== SCO4879, Uncharacterized protein, Streptomyces coelicolor ==

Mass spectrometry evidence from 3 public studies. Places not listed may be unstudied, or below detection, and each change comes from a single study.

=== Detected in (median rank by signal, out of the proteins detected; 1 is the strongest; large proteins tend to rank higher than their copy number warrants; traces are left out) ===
* cultured cells | no. 1100 of 1900 (2 studies, 960 to 1200)

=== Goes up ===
* mycelium of Streptomyces coelicolor M1152 from batch fermentations | 65 h vs 33 h after inoculation (after vs before phosphate depletion) | quantified only in M1152 65 h (n=3)

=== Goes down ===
* Streptomyces coelicolor colonies grown on SFM agar | strain 2H1I vs wild type | 5.2x (n=3)
* Streptomyces coelicolor colonies grown on SFM agar | strain 9H1A vs wild type | 4.5x (n=3)